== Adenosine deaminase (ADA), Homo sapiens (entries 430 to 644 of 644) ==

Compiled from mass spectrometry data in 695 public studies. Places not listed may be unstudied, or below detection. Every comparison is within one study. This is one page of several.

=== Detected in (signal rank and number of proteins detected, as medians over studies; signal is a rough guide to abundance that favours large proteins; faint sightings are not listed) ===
- placenta barrier model — no. 4500 of 7200 (1 study)
- SW1463 cells — no. 4900 of 8600 (1 study)
- HCCLM3 cells — no. 4100 of 5800 (1 study)
- colon cancer cells — no. 4200 of 6100 (1 study)
- patient-derived tumoroids — no. 4400 of 6600 (1 study)
- U-87 MG cells — no. 4800 of 7900 (2 studies, 3900 to 5700)
- iPSC-derived cardiac cells — no. 4500 of 6800 (1 study)
- HT-1080 cells — no. 5000 of 8500 (2 studies, 4500 to 5600)
- 293T cells (Homo sapiens with Severe acute respiratory syndrome coronavirus 2) — no. 4800 of 7600 (1 study)
- VCaP cells — no. 4600 of 7100 (1 study)
- 293T cells — no. 4800 of 7600 (1 study)
- MFM223 and MDA-MB-231 cells — no. 4600 of 6900 (1 study)
- kidney — no. 4400 of 6400 (1 study)
- metastatic pancreatic ductal adenocarcinoma tumor — no. 4600 of 7000 (1 study)
- SK-MEL-28 cells — no. 5700 of 11000 (1 study)
- bone marrow mesenchymal stem cells — no. 4700 of 7100 (1 study)
- OCI-Ly1 cells — no. 4900 of 7900 (1 study)
- fibroblasts (Homo sapiens with Human betaherpesvirus 5) — no. 4600 of 6900 (1 study)
- Calu-3 cells — no. 4800 of 7400 (1 study)
- PSN1 cells — no. 5300 of 8900 (1 study)
- COR-L24 cells — no. 5200 of 8500 (1 study)
- LPS141 cells — no. 4600 of 6600 (1 study)
- cultured breast cell line — no. 4700 of 6900 (1 study)
- D283 Med cells — no. 5600 of 9600 (1 study)
- MEL202 R625G-DEG cells — no. 5100 of 7900 (1 study)
- BE(2)-C cells — no. 4900 of 7400 (1 study)
- 1BR3-hTERT cells — no. 5000 of 7400 (1 study)
- THP-1 macrophages (Homo sapiens with Vaccinia virus) — no. 4900 of 7200 (1 study)
- Flp-In 293 cells — no. 5200 of 7700 (1 study)
- Merkel cell carcinoma xenograft tumor (Homo sapiens with Mus musculus) — no. 6200 of 11000 (1 study)
- MAST109 cells — no. 6100 of 8700 (1 study)

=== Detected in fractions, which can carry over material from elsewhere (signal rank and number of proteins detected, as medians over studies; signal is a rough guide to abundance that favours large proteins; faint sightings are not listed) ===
- apoptotic bodies, extracellular vesicles — no. 64 of 2200 (1 study)
- HF-TERT fibroblasts, cell surface (Homo sapiens with human cytomegalovirus) — no. 120 of 1700 (1 study)
- Jurkat cells, extracellular vesicles — no. 210 of 3100 (2 studies, 130 to 290)
- circulating angiogenic cells, culture medium — no. 140 of 1100 (1 study)
- Jurkat cells, SMA-resistant membranes — no. 210 of 1500 (1 study)
- HFFF-TERT fibroblasts, cell surface — no. 310 of 1900 (2 studies, 210 to 410)
- fibroblasts, cytosol — no. 810 of 6100 (1 study)
- fibroblasts, cytosol (Homo sapiens with Murine respirovirus) — no. 820 of 5900 (1 study)
- lung cancer cell lines, culture medium — no. 730 of 4100 (1 study)
- U937 cells, culture medium — no. 540 of 2100 (1 study)
- stomach, ultrafiltrate below 10 kDa — no. 500 of 1700 (1 study)
- cancer-associated fibroblasts, culture medium — no. 830 of 4100 (1 study)
- pancreatic cancer cell lines, culture medium — no. 840 of 4100 (1 study)
- BxPC-3 cells, culture medium — no. 750 of 2600 (1 study)
- colorectal cancer cell lines, culture medium — no. 980 of 4100 (1 study)
- SW480 cells, culture medium — no. 1100 of 5100 (1 study)
- nasal epithelial cells, mucus — no. 1100 of 4000 (1 study)
- HBEC34-KT cells, culture medium — no. 1200 of 5000 (1 study)
- LS1034 cells, culture medium — no. 1500 of 5700 (1 study)
- foreskin fibroblasts, cytoplasm — no. 1600 of 5900 (1 study)
- A549 cells, late endosomes (Homo sapiens with Influenza A virus) — no. 2000 of 7200 (1 study)

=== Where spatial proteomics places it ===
- cytosol — U2OS cells, HEK293 cells, SGBS adipocytes, A549 cells
- plasma membrane — MRC-5 cells, fibroblasts

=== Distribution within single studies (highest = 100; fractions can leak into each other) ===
- haematopoietic and lymphoid cancer cell lines 100, kidney cancer cell lines 65, biliary tract cancer cell lines 50, skin cancer cell lines 42, down to urinary tract cancer cells 21
- HCC38 cells 100, MDA-MB-157 cells 57, HCC1143 cells 36, SUM149PT cells 29, down to MCF7 cells 16
- HCC2157 cells 100, HCC1937 cells 90, MDA-MB-468 cells 84, SUM185PE cells 57, down to MDA-MB-453 cells 30
- foreskin fibroblasts 100, embryoid bodies 98, embryonic stem cells 48
- ME-1 cells 100, KG-1a cells 51, RS4;11 cells 32, SKM-1 cells 30, down to HEL92.1.7 cells 1
- SK-MEL-3 cells 100, A375 cells 53, SH-4 cells 37, RPMI-7951 cells 29, down to G-361 cells 25
- MOLT-3 cells 100, A3 cells 81, DND-41 cells 81, HPB-ALL cells 80, down to KOPN-8 cells 11
- TT cells 100, COR-L24 cells 22, SU.86.86 cells 9, KYSE-270 cells 2
- Caco-2 cells membranes 100, SK-BR-3 cells membranes 9
- Jurkat cells 100, CAL-33 cells 3, SK-N-AS cells 1, HEK293T cells 1
- U2OS cells 100, HCT116 cells 52, RPE1 cells 48, HEK293T cells 34
- HLE cells 100, HLF cells 96, SNU-182 cells 28, PLC/PRF/5 cells 19, down to SNU-387 cells 4
- Jurkat cells 100, NCI-H2030 cells 21, A431 cells 5, SK-MEL-2 cells 3, down to K562 cells 1
- H929 cells extracellular vesicles 100, MM.1S cells extracellular vesicles 32, U266 cells extracellular vesicles 28
- PANC-1 cells 100, HPAC cells 36, SW1990 cells 33, MIA PaCa-2 cells 29, down to Panc 10.05 cells 5
- Jurkat cells 100, MCF7 cells 4, U2OS cells 2, GAMG cells 2, down to HepG2 cells 1
- HLE cells 100, HLF cells 96, SNU-182 cells 28, PH5CM-LTb1 cells 23, down to SNU-387 cells 4
- NCI-H23 cells culture medium 100, NCI-H1975 cells culture medium 16, NCI-H1437 cells culture medium 14
- fractions of neural stem cells: cytosol 100, whole 82, nucleus 37

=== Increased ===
- human 1BR3-hTERT immortalized fibroblasts | 6 Gy irradiation (48 h) vs untreated, in PBRM1 knockout cells | 2.2x (n=2)
- human A549 lung adenocarcinoma cells expressing ACE2 and H2B-mRFP, infected with SARS-CoV-2 | MDM2 knockout vs non-targeting control, both infected with SARS-CoV-2 | 1.7x (n=4)
- human A549 lung adenocarcinoma cells | bleomycin (60 ug/mL, 72 h) vs DMSO control | 1.6x (n=5)
- human ASC/TERT1 adipose-derived mesenchymal stem cells carrying an empty vector | osteogenic induction for 14 days vs growth medium (day 0), mock control cells | 1.7x (n=3)
- human ASC/TERT1 adipose-derived mesenchymal stem cells carrying a control shRNA vector | osteogenic induction for 14 days vs growth medium (day 0), control shRNA cells | 2x (n=3)
- primary B cells isolated from human peripheral blood and cultured | EBV infection (4 days) vs uninfected | 1.4x (n=3)
- primary B cells isolated from human peripheral blood and cultured | EBV infection (7 days) vs uninfected | 2.4x (n=3)
- primary B cells isolated from human peripheral blood and cultured | EBV infection (14 days) vs uninfected | 3.4x (n=3)
- primary B cells isolated from human peripheral blood and cultured | EBV infection (28 days) vs uninfected | 3.9x (n=3)
- human Calu-3 cells | SARS-CoV-2 infection (24 h) vs mock | 1.5x (n=3)
- engineered cardiac microtissues from human embryonic stem cell-derived cardiomyocytes and fibroblasts | hESC-macrophage engraftment vs no macrophages, day 3 | 1.5x (n=7)
- engineered cardiac microtissues from human embryonic stem cell-derived cardiomyocytes and fibroblasts | hESC-macrophage engraftment vs no macrophages, day 14 | 2x (n=9)
- chronically stimulated human primary CD8+ T cells expanded in culture | TWS119 (7 µmol/L) vs DMSO | 1.9x (n=3)
- human CHLA-25 Ewing sarcoma cells with doxycycline-inducible EWSR1-ERG shRNA | doxycycline-induced EWSR1-ERG knockdown vs untreated | 1.6x (n=3)
- embryoid bodies differentiated from human hi12 iPSCs vs human hi12 induced pluripotent stem cells | embryoid bodies vs iPSCs | 1.6x (n=3)
- embryoid bodies differentiated from human H9 embryonic stem cells vs human H9 embryonic stem cells | embryoid body differentiation vs undifferentiated stem cells | 1.4x (n=3)
- embryoid bodies differentiated from human HS980 embryonic stem cells vs human HS980 embryonic stem cells | embryoid body differentiation vs undifferentiated stem cells | 2x (n=3)
- human HEK293 Flp-In T-REx cells | ATP5MG-tFT expression vs no fusion protein | quantified only in ATP5MG-tFT (n=4)
- human HEK293T cells | NDUFB3 knockout vs wild type | 1.6x (n=3)
- secreted proteins in serum-free conditioned medium of human HS-5 bone marrow stromal cells | LYN knockout vs wild type | quantified only in LYN KO (n=3)
- human HT29 colorectal cancer cells | PHD2 and GSTP1 double knockout vs control | 1.7x (n=3)
- NP-40-soluble fraction of human IMR90 lung fibroblasts | replicative senescent vs proliferative | 1.6x (n=4)
- NP-40-soluble fraction of human IMR90 lung fibroblasts | replicative senescent vs proliferative, both ATP-supplemented | 1.7x (n=4)
- total lysate of human IMR90 lung fibroblasts | replicative senescent vs proliferative | 1.7x (n=4)
- proliferative early-passage human IMR90 lung fibroblasts | Inflachromene (5 days) vs untreated | 1.5x (n=3)
- proliferative early-passage human IMR90 lung fibroblasts | serum starvation (0.01% FBS, 1 day) vs complete medium | 1.5x (n=3)
- human IMR90 lung fibroblasts | replicative senescence vs proliferative | 1.6x (n=4)
- human IMR90 lung fibroblasts | replicative senescence vs proliferative, both treated with 8 uM Bortezomib for 4 h | 1.7x (n=4)
- H9 human embryonic stem cells differentiating into induced neurons by NGN2 induction | day 1 vs day 0 of neuronal differentiation | 1.4x (n=2)
- human iPSC-derived cells carrying doxycycline-inducible NGN2, cultured feeder-free | day 7 of neuronal induction vs undifferentiated iPSCs | 2.7x (n=3)
- macrophages differentiated from human induced pluripotent stem cells | IFNγ plus LPS (48 h) vs untreated | 4.8x (n=3)
- macrophages differentiated from human induced pluripotent stem cells | IFNγ plus LPS vs IL-4 (48 h) | 5x (n=3)
- human iPSC-derived microglia-like cells | 1000 nM PTN vs untreated | 1.9x (n=4)
- human NGN3-inducible iPSC-derived neurons (NGN3m line) differentiated in culture | day 1 vs day 0 of doxycycline-induced NGN3 differentiation | 1.7x (n=3)
- human jejunal enteroids derived from adult stem cells | basal-out suspension culture vs Matrigel culture, both in differentiation medium for 6 days | 11x (n=4)
- human jejunal enteroids derived from adult stem cells | apical-out suspension culture vs Matrigel culture, both in differentiation medium for 6 days | 63x (n=4)
- kidney organoids differentiated from human induced pluripotent stem cells | day 34 vs day 22 of differentiation | 3.8x (n=3)
- formalin-fixed paraffin-embedded liver tissue from patients with hepatocellular carcinoma | lymphocyte-rich hepatocellular carcinoma vs adjacent normal tissue | 2.5x (n=13)
- human LNCaP prostate cancer cells vs human RWPE-1 benign prostate epithelial cells | LNCaP prostate cancer cells vs benign RWPE-1 cells, both in MEM | 1.5x (n=3)
- monocyte-derived myeloid cells from healthy human blood donors vs monocytes from healthy human blood donors | M1 macrophages vs monocytes | 2.9x (n=3)
- monocyte-derived myeloid cells from healthy human blood donors vs monocytes from healthy human blood donors | M2 macrophages vs monocytes | 2.1x (n=3)
- human MDA-MB-231 breast cancer cells | palbociclib (7 days) vs DMSO, in serum-containing medium | 1.4x (n=2)
- human MDA-MB-231 breast cancer cells | palbociclib (7 days) vs DMSO, serum-free medium for the last 24 h | 1.6x (n=3)
- human MDA-MB-231 triple-negative breast cancer cells | radioresistant vs parental (radiosensitive) | 1.9x (n=3)
- human MO3.13 oligodendroglial cell line | PMA vs untreated | 1.7x (n=3)
- human MOLM-14 acute myeloid leukemia cells | 100 nM crenolanib vs DMSO control | 1.4x (n=3)
- human MOLM-14 acute myeloid leukemia cells | crenolanib plus HPI-1 combination vs DMSO control | 1.5x (n=3)
- primary human monocyte-derived macrophages differentiated in vitro from blood CD14+ monocytes | M2c (M-CSF, then IL-10) vs M1 (GM-CSF, then LPS and IFN-γ) | 3.5x (n=4)
- human OCI-Ly8 diffuse large B cell lymphoma cells | EZH2 inhibitor vs DMSO | 1.8x (n=4)
- human OCI-Ly8 diffuse large B cell lymphoma cells | DOT1L inhibitor plus EZH2 inhibitor vs DMSO | 1.9x (n=4)
- human PANC-1 pancreatic cancer cells | RMC-7977 (168 h) vs DMSO | 2.8x (n=3)
- conditioned medium of human pancreatic stellate cells | crenolanib vs PDGFB | 1.5x (n=3)
- human RD-ES Ewing sarcoma cells with doxycycline-inducible EWSR1-FLI1 shRNA | doxycycline-induced EWSR1-FLI1 knockdown vs untreated | 2x (n=3)
- human SH-SY5Y neuroblastoma cells | heterozygous USP7 knockout vs wild type, differentiated | 1.9x (n=3)
- human SH-SY5Y neuroblastoma cells | FT671 vs DMSO, undifferentiated | 2.4x (n=3)
- human SH-SY5Y neuroblastoma cells | differentiation for 10 days vs undifferentiated, wild type | 2.8x (n=3)
- human SK-HEP-1 hepatocellular carcinoma cells | 3D culture vs 2D culture | 2.6x (n=4)
- human SKOV3-IP1 ovarian cancer cells | 500 nM decitabine vs untreated | 2x (n=3)
- human SW620 colorectal adenocarcinoma cells vs human SW480 colorectal adenocarcinoma cells | SW620 vs SW480 cells | 2.7x (n=3)
- PMA-differentiated human THP-1 macrophages | LPS + IFNγ (48 h) vs PBS control | 4.3x (n=4)
- human thymus tissue | type B3 thymoma vs type A thymoma | 9.9x (n=5)
- human U251 glioblastoma cells under continuous temozolomide treatment | temozolomide for 13 days vs untreated | 1.6x (n=5)
- human U-2 OS osteosarcoma cells | CPSF6 knockdown vs non-silencing control, both at 37 °C | 1.5x (n=4)
- human UM-Chor1 chordoma cells expressing Cas9 | TBXT-inhibiting DARPin D4 vs control DARPin E3_5, both with non-targeting sgRNA | 1.6x (n=3)
- human UM-Chor1 chordoma cells expressing Cas9 | TBXT-inhibiting DARPin D4 vs control DARPin E3_5, both with IGFBP3 knockout | 1.7x (n=3)
- human WI-38 fibroblast cells | aging vs control | 5.1x

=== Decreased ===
- human A375 melanoma cells | CR-1-31-B (10 nM, 36 h) vs DMSO | 1.9x (n=4)
- BRAF-inhibitor-resistant human A375R melanoma cells selected with PLX4032 vs human A375 melanoma cells | BRAF-inhibitor-resistant A375R vs parental A375, both DMSO-treated | 1.5x (n=4)
- human acute myeloid leukaemia cells | TGS1 knockdown vs control shRNA | 1.6x (n=3)
- albumin-depleted amniotic fluid from pregnant women | about 26 weeks vs about 20 weeks of gestation | 1.4x (n=7)
- 10-week cortical organoids differentiated from human induced pluripotent stem cells vs human induced pluripotent stem cells (UCLiOO017-A-1 line) | cortical organoids (IDMA medium) vs undifferentiated iPSCs | 2x (n=3)
- 10-week cortical organoids differentiated from human induced pluripotent stem cells vs human induced pluripotent stem cells (UCLiOO017-A-1 line) | cortical organoids (BrainPhys medium) vs undifferentiated iPSCs | 4.9x (n=3)
- human CRL-1620 brain cancer cells | Plasmax vs DMEM culture medium | quantified only in DMEM (n=3)
- human CRL-1620 brain cancer cells | Plasmax vs EMEM culture medium | quantified only in EMEM (n=3)
- microdissected parenchymal regions of pancreas from pancreatic ductal adenocarcinoma patients | neoplastic parenchyma vs histologically healthy acinar parenchyma | 3.6x (n=9)
- human foreskin fibroblast line hFF | SBDS siRNA vs AllStars control siRNA, 4 days | 1.4x (n=3)
- human HCT-116 colon cancer cells | CB039 (24 h) vs DMSO | 1.5x (n=4)
- human HEK293T cells | chronic heat stress 39 °C for 1 day vs 37 °C, wild type | 1.6x (n=3)
- human HEK293T cells | MG132 vs DMSO in cysteine-free medium | 1.6x (n=4)
- human HFF-1 foreskin fibroblasts | HCMV infection (72 h) vs mock, in wild-type cells | 1.6x (n=4)
- human hiPSC-derived Ngn2-induced neurons vs human hiPSCs | Ngn2-induced neurons (18 days) vs hiPSCs | 5.4x (n=2)
- H9 human embryonic stem cells differentiating into induced neurons by NGN2 induction | day 8 vs day 0 of neuronal differentiation | 1.5x (n=2)
- H9 human embryonic stem cells differentiating into induced neurons by NGN2 induction | day 10 vs day 0 of neuronal differentiation | 2x (n=2)
- H9 human embryonic stem cells differentiating into induced neurons by NGN2 induction | day 12 vs day 0 of neuronal differentiation | 1.4x (n=2)
- human induced pluripotent stem cells 201B7 vs human dermal fibroblasts HDF1388 in culture | iPSC 201B7 vs parental dermal fibroblasts | 3.3x (n=3)
- human KOLF2.1J iPSCs differentiated into neurons in culture | day 10 of neuronal differentiation vs undifferentiated iPSCs | 1.6x (n=5)
- human KOLF2.1J iPSCs differentiated into neurons in culture | day 14 of neuronal differentiation vs undifferentiated iPSCs | 3.8x (n=5)
- human KOLF2.1J iPSCs differentiated into neurons in culture | day 21 of neuronal differentiation vs undifferentiated iPSCs | 3.8x (n=5)
- human KOLF2.1J iPSCs differentiated into neurons in culture | day 28 of neuronal differentiation vs undifferentiated iPSCs | quantified only in day 0 (n=5)
- human NGN3-inducible iPSC-derived neurons (NGN3m line) differentiated in culture | day 5 vs day 0 of doxycycline-induced NGN3 differentiation | 2x (n=3)
- human NGN3-inducible iPSC-derived neurons (NGN3m line) differentiated in culture | day 5 vs day 3 of doxycycline-induced NGN3 differentiation | 2.5x (n=3)
- human Ff-I01 iPSCs differentiated into hepatocyte-like cells in 2D culture | day 4 of differentiation vs day 0 iPSCs | 2.2x (n=2)
- human Ff-I01 iPSCs differentiated into hepatocyte-like cells in 2D culture | day 7 of differentiation vs day 0 iPSCs | 4x (n=3)
- human Ff-I01 iPSCs differentiated into hepatocyte-like cells in 2D culture | day 9 of differentiation vs day 0 iPSCs | 2.8x (n=3)
- human Ff-I01 iPSCs differentiated into hepatocyte-like cells in 2D culture | day 11 of differentiation vs day 0 iPSCs | 2.7x (n=3); this study has 3 more such comparisons
- human JMSU1 bladder cancer cells | erdafitinib-resistant vs parental | 5.2x (n=3)
- human K029A melanoma cells | chronic BRAF-inhibitor resistant vs parental, both DMSO-treated | 1.5x (n=3)
- human K562 chronic myeloid leukemia cells and their imatinib-resistant derivative ImR | imatinib-resistant ImR vs parental K562, both drug-free | 1.7x (n=4)
- formalin-fixed paraffin-embedded non-small cell lung cancer tissue | lung adenocarcinoma vs squamous cell carcinoma | 1.7x (n=14)
- human MCF-7 breast cancer cells FACS-sorted from 3D spheroids | co-culture with neural progenitor cells vs spheroids alone | 1.6x (n=4)
- human MCF7 breast cancer cells | long-term estrogen-deprived (LTED) vs parental, both serum-starved and unstimulated | quantified only in parental 0 min (n=3)
- human MCF7 breast cancer cells | tamoxifen-resistant (TAMR) vs parental, both serum-starved and unstimulated | quantified only in parental 0 min (n=3)
- human MCF7 breast cancer cells | tamoxifen-resistant (TAMR) cells with 4-hydroxytamoxifen vs parental cells in normal medium | quantified only in parental (n=3)
- human MCF7 breast cancer cells | long-term estrogen deprivation vs parental regular medium | 5x (n=3)
- in vitro polarized macrophages derived from blood monocytes of healthy donors | M1 polarization (LPS + IFN-gamma) vs M2 polarization (IL-4 + IL-13) | 1.8x (n=3)
- chromatin-enriched fraction of human H9 naive pluripotent stem cells | DNMT3L knockout vs wild type | 1.9x (n=3)
- pancreatic cells differentiated in vitro from human embryonic stem cell line HUES8 | day 59 duct-like organoids vs day 13 pancreatic progenitors | 5.2x (n=3)
- human ReNcell neural stem cells differentiated into neurons | day 8 vs day 0 of neuronal induction, 2D culture | 1.3x (n=2)
- human ReNcell neural stem cells differentiated into neurons | day 18 vs day 0 of neuronal induction, 3D culture | 1.5x (n=2)
- syncytiotrophoblasts differentiated in culture from human trophoblast stem cells | BAP1 overexpression vs control, after syncytiotrophoblast differentiation | 2.6x (n=3)
- in vitro stimulated primary human T cells | chronic vs acute stimulation at day 6 | 3.5x (n=3)
- in vitro stimulated primary human T cells | chronic vs acute stimulation at day 8 | 5x (n=3)
- intact dorsal forebrain-enriched telencephalic organoids grown from human H9 embryonic stem cells | day 90 vs day 60 | 1.4x (n=3)
- human U251 glioblastoma cells under continuous temozolomide treatment | temozolomide for 21 days vs untreated | 1.5x (n=5)

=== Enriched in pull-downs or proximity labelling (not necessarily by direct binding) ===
- pull-downs with NeutrAvidin beads from lysates of human bone marrow stromal cells | sHA1 pull-down vs biotin alone | quantified only in sHA1 (n=5)
- pull-downs with NeutrAvidin beads from lysates of human bone marrow stromal cells | ppsHA pull-down vs biotin alone | quantified only in ppsHA (n=5)
- primary high-grade serous ovarian cancer cells derived from patient ascites and cultured ex vivo | 3D spheres enriched for cancer stem cells vs adherent 2D culture | 1.8x (n=10)

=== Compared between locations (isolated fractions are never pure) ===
- Homo sapiens A549 cells | late vs early endosomes, infected without amphotericin B | 4.8x higher (n=3)
- Homo sapiens | blood outgrowth endothelial cells vs umbilical vein endothelial cells, both untreated | 2x higher (n=3)
- extracellular vesicles isolated by density gradient from postmortem brain tissue of individuals with Alzheimer's disease | density fraction 4 (endo-lysosomal-enriched EVs) vs fraction 1 (plasma membrane-enriched EVs) | 2.2x lower (n=8)
- Homo sapiens CD4+ T cells | nucleus vs cytosol, resting cells | 5.1x lower (n=3)
- Homo sapiens CD4+ T cells | membrane/organelle fraction vs cytosol, resting cells | 2.9x lower (n=3)
- Homo sapiens | CD8+ T cells vs B cells | quantified only in CD8 T cells (n=4)
- Homo sapiens | foreskin fibroblasts vs H9 embryonic stem cells | 1.7x higher (n=3)
- Homo sapiens | foreskin fibroblasts vs HS980 embryonic stem cells | 2x higher (n=3)
- Homo sapiens foreskin fibroblasts | nuclear vs cytoplasmic fraction, mock-infected | 1.6x lower (n=3)
- Homo sapiens plasma membrane | HBMEC/ciB vs hCMEC/D3 plasma membrane | 5.7x lower (n=3)
- Homo sapiens hCMEC/D3 cells | plasma membrane vs crude membrane in hCMEC/D3 cells | 2x higher (n=3)
- Homo sapiens | immortalized HCMEC/D3 cells vs primary HBMVEC | 2x lower (n=3)
- Homo sapiens | HepG2 cells vs PH5CH hepatocytes | 2.2x lower (n=3)
- Homo sapiens | HLE cells vs PH5CH hepatocytes | 5.5x higher (n=3)
- Homo sapiens | KURAMOCHI vs OVSAHO cells | 2.6x higher (n=6)
- Homo sapiens | KURAMOCHI vs NIHOVCAR3 cells | 2.1x higher (n=6)
- Homo sapiens | KURAMOCHI vs CAOV3 cells | 3.2x higher (n=6)
- Homo sapiens | monocytes vs CD8+ T cells | 2.8x lower (n=4)
- human neural stem cells | nucleus vs whole cell input | 2.2x lower (n=4)
- human neural stem cells | nucleus vs cytosol | 2.7x lower (n=4)
- Homo sapiens | hSYN1::dTomato+ neurons vs SOX2::EGFP+ progenitors at day 40 | 1.7x lower (n=3)
- Homo sapiens | ductal organoids vs exocrine tissue | 4.4x lower (n=2)
- Homo sapiens | regulatory T cells vs conventional CD4+ T cells | 1.8x lower (n=3)
- Homo sapiens | fibroblast-like synoviocytes vs mesenchymal stromal cells | 4.8x higher (n=5)
- Homo sapiens | U-937 cells vs Jurkat cells | 6.5x lower (n=3, technical repeats)